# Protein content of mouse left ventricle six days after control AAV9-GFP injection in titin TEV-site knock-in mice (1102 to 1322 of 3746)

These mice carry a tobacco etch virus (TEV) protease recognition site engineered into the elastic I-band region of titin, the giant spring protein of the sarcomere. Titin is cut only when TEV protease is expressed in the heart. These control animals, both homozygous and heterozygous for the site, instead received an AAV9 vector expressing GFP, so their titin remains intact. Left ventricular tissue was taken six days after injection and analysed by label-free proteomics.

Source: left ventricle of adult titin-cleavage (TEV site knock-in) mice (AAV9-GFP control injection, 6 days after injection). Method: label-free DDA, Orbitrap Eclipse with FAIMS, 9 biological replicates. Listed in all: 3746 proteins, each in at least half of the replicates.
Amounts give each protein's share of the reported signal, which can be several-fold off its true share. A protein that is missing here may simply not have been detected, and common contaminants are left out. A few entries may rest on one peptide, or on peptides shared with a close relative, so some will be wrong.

Set (Protein SET): 25 ppm; Huwe1 (E3 ubiquitin-protein ligase HUWE1): 25 ppm; Nap1l1 (Nucleosome assembly protein 1-like 1): 25 ppm; Cmc2 (COX assembly mitochondrial protein 2 homolog): 25 ppm; Gmps (GMP synthase [glutamine-hydrolyzing]): 25 ppm; Stoml2 (Stomatin-like protein 2, mitochondrial): 25 ppm; Trim54 (Tripartite motif-containing protein 54): 24 ppm; Ap2m1 (AP-2 complex subunit mu): 24 ppm; Reep5 (Receptor expression-enhancing protein 5): 24 ppm; Tigar (Fructose-2,6-bisphosphatase TIGAR): 24 ppm; Hyou1 (Hypoxia up-regulated protein 1): 24 ppm; Btf3l4 (Transcription factor BTF3 homolog 4): 24 ppm; Sms (Spermine synthase): 24 ppm; Acsf2 (Medium-chain acyl-CoA ligase ACSF2, mitochondrial): 24 ppm; Tppp3 (Tubulin polymerization-promoting protein family member 3): 24 ppm; Zyx (Zyxin): 24 ppm, detected in 8 of 9.
Psmd13 (26S proteasome non-ATPase regulatory subunit 13): 24 ppm; Mrpl44 (Large ribosomal subunit protein mL44): 24 ppm; Col14a1 (Collagen alpha-1(XIV) chain): 24 ppm; Cars2 (Probable cysteine--tRNA ligase, mitochondrial): 24 ppm; Osbp (Oxysterol-binding protein 1): 24 ppm; Tmx4 (Thioredoxin-related transmembrane protein 4): 24 ppm; Mcat (Malonyl-CoA-acyl carrier protein transacylase, mitochondrial): 24 ppm; Rad50 (DNA repair protein RAD50): 24 ppm, detected in 7 of 9; Gna11 (Guanine nucleotide-binding protein subunit alpha-11): 24 ppm; Ppid (Peptidyl-prolyl cis-trans isomerase D): 24 ppm; Mtarc2 (Mitochondrial amidoxime reducing component 2): 24 ppm; Hnrnpm (Heterogeneous nuclear ribonucleoprotein M): 24 ppm; Pdk4 ([Pyruvate dehydrogenase (acetyl-transferring)] kinase isozyme 4, mitochondrial): 24 ppm; Eif4h (Eukaryotic translation initiation factor 4H): 24 ppm; Aldh9a1 (4-trimethylaminobutyraldehyde dehydrogenase): 24 ppm; Mmaa (Methylmalonic aciduria type A homolog, mitochondrial): 23 ppm.
Cope (Coatomer subunit epsilon): 23 ppm; Psmd12 (26S proteasome non-ATPase regulatory subunit 12): 23 ppm; Txn (Thioredoxin): 23 ppm; Usp15 (Ubiquitin carboxyl-terminal hydrolase 15): 23 ppm; Mob4 (MOB-like protein phocein): 23 ppm; Aldoart1 (Fructose-bisphosphate aldolase): 23 ppm, detected in 8 of 9; Mpst (3-mercaptopyruvate sulfurtransferase): 23 ppm; Fahd2a (Oxaloacetate tautomerase Fahd2a, mitochondrial): 23 ppm; Nt5c2 (Cytosolic purine 5'-nucleotidase): 23 ppm; Ptrh2 (Peptidyl-tRNA hydrolase 2, mitochondrial): 23 ppm; Prkag1 (5'-AMP-activated protein kinase subunit gamma-1): 23 ppm; Nfs1 (Cysteine desulfurase): 23 ppm; Tmed7 (Transmembrane p24-trafficking protein 7): 23 ppm; Rpl23a (Large ribosomal subunit protein uL23): 23 ppm; Gfm2 (Ribosome-releasing factor 2, mitochondrial): 23 ppm; Nudt2 (Bis(5'-nucleosyl)-tetraphosphatase [asymmetrical]): 23 ppm.
Gsr (Glutathione reductase, mitochondrial): 23 ppm; Atp1b3 (Sodium/potassium-transporting ATPase subunit beta-3): 23 ppm; Lmnb2 (Lamin-B2): 23 ppm; Fbln5 (Fibulin-5): 23 ppm, detected in 8 of 9; Eif3d (Eukaryotic translation initiation factor 3 subunit D): 23 ppm; Txndc17 (Thioredoxin domain-containing protein 17): 22 ppm; Plce1 (Phosphoinositide phospholipase C): 22 ppm, detected in 7 of 9; Plin2 (Perilipin-2): 22 ppm; Ociad1 (OCIA domain-containing protein 1): 22 ppm; Gnaq (Guanine nucleotide-binding protein G(q) subunit alpha): 22 ppm; Etf1 (Eukaryotic peptide chain release factor subunit 1): 22 ppm; Dhx9 (DEAH box protein 9): 22 ppm; Mtm1 (Myotubularin): 22 ppm; Mrpl16 (Large ribosomal subunit protein uL16m): 22 ppm; Acy3 (N-acyl-aromatic-L-amino acid amidohydrolase (carboxylate-forming)): 22 ppm; Picalm (Phosphatidylinositol-binding clathrin assembly protein): 22 ppm.
Mcts1 (Malignant T-cell-amplified sequence 1): 22 ppm; Snx3 (Sorting nexin-3): 22 ppm; Cnpy2 (Protein canopy homolog 2): 22 ppm; Ywhaq (14-3-3 protein theta): 22 ppm; Aldh7a1 (Alpha-aminoadipic semialdehyde dehydrogenase): 22 ppm; Mrpl46 (Large ribosomal subunit protein mL46): 22 ppm; Add1 (Alpha-adducin): 22 ppm; Pm20d2 (Xaa-Arg dipeptidase): 22 ppm; Cd9 (CD9 antigen): 22 ppm; Mt-Cyb (Cytochrome b): 22 ppm; Hip1 (Huntingtin-interacting protein 1): 22 ppm; Lama5 (Laminin subunit alpha-5): 22 ppm; Blmh (Bleomycin hydrolase): 22 ppm; Tprg1l (Tumor protein p63-regulated gene 1-like protein): 22 ppm; Dcps (m7GpppX diphosphatase): 22 ppm; Psma3 (Proteasome subunit alpha type-3): 22 ppm.
Gpd2 (Glycerol-3-phosphate dehydrogenase, mitochondrial): 22 ppm; Ppp1ca (Serine/threonine-protein phosphatase PP1-alpha catalytic subunit): 22 ppm; Parvb (Beta-parvin): 22 ppm; Eif3c (Eukaryotic translation initiation factor 3 subunit C): 21 ppm; Ube2k (Ubiquitin-conjugating enzyme E2 K): 21 ppm; Lactb (Serine beta-lactamase-like protein LACTB, mitochondrial): 21 ppm; Pdcd6ip (Programmed cell death 6-interacting protein): 21 ppm; Ecsit (Evolutionarily conserved signaling intermediate in Toll pathway, mitochondrial): 21 ppm; Vwa5a (von Willebrand factor A domain-containing protein 5A): 21 ppm; Igf2r (Cation-independent mannose-6-phosphate receptor): 21 ppm; Nnt (NAD(P) transhydrogenase, mitochondrial): 21 ppm; Hmgb1 (High mobility group protein B1): 21 ppm; RTRAF (RNA transcription, translation and transport factor protein): 21 ppm; Acsf3 (Malonate--CoA ligase ACSF3, mitochondrial): 21 ppm; Ptges3 (Prostaglandin E synthase 3): 21 ppm; Gja1 (Gap junction alpha-1 protein): 21 ppm.
Clip1 (CAP-Gly domain-containing linker protein 1): 21 ppm; Nomo1 (BOS complex subunit NOMO1): 21 ppm; Rpl11 (60S ribosomal protein L11): 21 ppm; Selenop (Selenoprotein P): 21 ppm, detected in 8 of 9; Eif3m (Eukaryotic translation initiation factor 3 subunit M): 21 ppm; Psmc2 (26S proteasome AAA-ATPase subunit RPT1): 21 ppm; Serping1 (Plasma protease C1 inhibitor): 21 ppm; Arhgap1 (Rho GTPase-activating protein 1): 21 ppm; Macf1 (Microtubule-actin cross-linking factor 1): 21 ppm; Sirt3 (NAD-dependent protein deacetylase sirtuin-3): 21 ppm; Dusp3 (Dual specificity protein phosphatase): 21 ppm; Sun2 (SUN domain-containing protein 2): 21 ppm; Plin4 (Perilipin-4): 20 ppm; Mrpl3 (39S ribosomal protein L3, mitochondrial): 20 ppm; Sf3b1 (Splicing factor 3B subunit 1): 20 ppm; Glrx3 (Glutaredoxin-3): 20 ppm.
Prkaa2 (5'-AMP-activated protein kinase catalytic subunit alpha-2): 20 ppm; Trip10 (Cdc42-interacting protein 4): 20 ppm; Rpl5 (60S ribosomal protein L5): 20 ppm; Emc1 (ER membrane protein complex subunit 1): 20 ppm; Clasp1 (CLIP-associating protein 1): 20 ppm; Serpinf2 (Alpha-2-antiplasmin): 20 ppm; Tjp1 (Tight junction protein 1): 20 ppm; Rpl6 (Large ribosomal subunit protein eL6): 20 ppm; Fis1 (Mitochondrial fission 1 protein): 20 ppm; Cacybp (Calcyclin-binding protein): 20 ppm; Cab39 (Calcium-binding protein 39): 20 ppm; Laptm4a (Lysosomal-associated transmembrane protein 4A): 20 ppm; Prkab1 (5'-AMP-activated protein kinase subunit beta-1): 20 ppm; Mrps28 (Small ribosomal subunit protein bS1m): 20 ppm; Eif3e (Eukaryotic translation initiation factor 3 subunit E): 20 ppm; Eml1 (Echinoderm microtubule-associated protein-like 1): 20 ppm.
Apoh (Beta-2-glycoprotein 1): 20 ppm; Ndufaf4 (NADH dehydrogenase [ubiquinone] 1 alpha subcomplex assembly factor 4): 20 ppm; Ppp3ca (Protein phosphatase 3 catalytic subunit alpha): 20 ppm; Fmod (Fibromodulin): 20 ppm, detected in 8 of 9; Mettl7a1 (Methyltransferase-like 7A1): 20 ppm; Dync1li1 (Cytoplasmic dynein 1 light intermediate chain 1): 20 ppm; Fscn1 (Fascin): 20 ppm; Nploc4 (Nuclear protein localization protein 4 homolog): 20 ppm; Sri (Sorcin): 19 ppm; Cep290 (Centrosomal protein of 290 kDa): 19 ppm; Txndc5 (Thioredoxin domain-containing protein 5): 19 ppm; Tubb1 (Tubulin beta-1 chain): 19 ppm; Oga (Protein O-GlcNAcase): 19 ppm; Farsb (Phenylalanine--tRNA ligase beta subunit): 19 ppm; Fam210a (Protein FAM210A): 19 ppm; Rpl7a (Large ribosomal subunit protein eL8): 19 ppm.
Eif5 (Eukaryotic translation initiation factor 5): 19 ppm; Entpd1 (Ectonucleoside triphosphate diphosphohydrolase 1): 19 ppm, detected in 8 of 9; Svil (Archvillin): 19 ppm; Esyt1 (Extended synaptotagmin-1): 19 ppm; Spint2 (Kunitz-type protease inhibitor 2): 19 ppm, detected in 8 of 9; Mif (Macrophage migration inhibitory factor): 19 ppm; Vwa1 (von Willebrand factor A domain-containing protein 1): 19 ppm; Gstm7 (Glutathione transferase): 19 ppm; Cpne1 (Copine-1): 19 ppm; Acad11 (Acyl-CoA dehydrogenase family member 11): 19 ppm; Limch1 (LIM and calponin homology domains-containing protein 1): 19 ppm; Pcbp2 (Poly(rC)-binding protein 2): 19 ppm; Capg (Macrophage-capping protein): 19 ppm; Cul4a (Cullin-4A): 19 ppm; Lamtor3 (Ragulator complex protein LAMTOR3): 19 ppm; Plg (Plasminogen): 19 ppm.
Guk1 (Guanylate kinase): 19 ppm; Srsf3 (Serine/arginine-rich splicing factor 3): 19 ppm; Tmem256 (Transmembrane protein 256): 18 ppm; Tbc1d1 (TBC1 domain family member 1): 18 ppm; Ctnnd1 (Catenin delta-1): 18 ppm; Vars (Valyl-tRNA synthetase): 18 ppm; Mrps9 (Small ribosomal subunit protein uS9m): 18 ppm; Rpl8 (Large ribosomal subunit protein uL2): 18 ppm; Snrnp200 (U5 small nuclear ribonucleoprotein 200 kDa helicase): 18 ppm; Spg7 (Paraplegin): 18 ppm; Ttc38 (Tetratricopeptide repeat protein 38): 18 ppm; Rasip1 (Ras-interacting protein 1): 18 ppm; Mrps31 (Small ribosomal subunit protein mS31): 18 ppm; Psmd14 (26S proteasome non-ATPase regulatory subunit 14): 18 ppm; Eif1 (Eukaryotic translation initiation factor 1): 18 ppm; Xpo7 (Exportin-7): 18 ppm.
Galm (Galactose mutarotase): 18 ppm; Usp7 (Ubiquitin carboxyl-terminal hydrolase 7): 18 ppm; Slc12a7 (Solute carrier family 12 member 7): 18 ppm; Rnpep (Aminopeptidase B): 18 ppm; Cpt1a (Carnitine O-palmitoyltransferase 1, liver isoform): 18 ppm; Arhgef7 (Rho guanine nucleotide exchange factor 7): 18 ppm; Nae1 (NEDD8-activating enzyme E1 regulatory subunit): 18 ppm; Pyurf (Protein preY, mitochondrial): 18 ppm; Usp4 (Ubiquitin carboxyl-terminal hydrolase): 18 ppm; Upf1 (Regulator of nonsense transcripts 1): 18 ppm; Mterf2 (Transcription termination factor 2, mitochondrial): 18 ppm; Erap1 (Endoplasmic reticulum aminopeptidase 1): 18 ppm; Cfi (Complement factor I): 18 ppm; Mrc1 (Macrophage mannose receptor 1): 18 ppm; Lamp2 (Lysosome-associated membrane glycoprotein 2): 18 ppm; Vcan (Versican core protein): 18 ppm.
Copg2 (Coatomer subunit gamma-2): 18 ppm; Srsf1 (Serine/arginine-rich splicing factor 1): 18 ppm; Ctnna2 (Alpha N-catenin): 18 ppm; Rpl14 (Large ribosomal subunit protein eL14): 18 ppm; Galk1 (Galactokinase): 17 ppm; Slc44a2 (Choline transporter-like protein 2): 17 ppm; Rhot2 (Mitochondrial Rho GTPase 2): 17 ppm; Eif3l (Eukaryotic translation initiation factor 3 subunit L): 17 ppm; Uso1 (General vesicular transport factor p115): 17 ppm; Pgp (Glycerol-3-phosphate phosphatase): 17 ppm; Rbp4 (Retinol-binding protein 4): 17 ppm, detected in 8 of 9; Tuba8 (Tubulin alpha-8 chain): 17 ppm; Etfrf1 (Electron transfer flavoprotein regulatory factor 1): 17 ppm; Ubqln2 (Ubiquilin-2): 17 ppm; Pecam1 (Platelet endothelial cell adhesion molecule): 17 ppm; Eif3i (Eukaryotic translation initiation factor 3 subunit I): 17 ppm.
Nudt19 (Acyl-coenzyme A diphosphatase NUDT19): 17 ppm; Cbr1 (Carbonyl reductase [NADPH] 1): 17 ppm; Eftud2 (116 kDa U5 small nuclear ribonucleoprotein component): 17 ppm; Fbn1 (Fibrillin-1): 17 ppm; Nit1 (Deaminated glutathione amidase): 17 ppm; Vps26a (Vacuolar protein sorting-associated protein 26A): 17 ppm; Prodh (Proline dehydrogenase 1, mitochondrial): 17 ppm; Lrp1 (Prolow-density lipoprotein receptor-related protein 1): 17 ppm; Prpf8 (Pre-mRNA-processing-splicing factor 8): 17 ppm; Naxe (NAD(P)H-hydrate epimerase): 17 ppm; Utrn (Utrophin): 17 ppm; Purb (Transcriptional regulator protein Pur-beta): 17 ppm; Trak1 (Trafficking kinesin-binding protein 1): 17 ppm.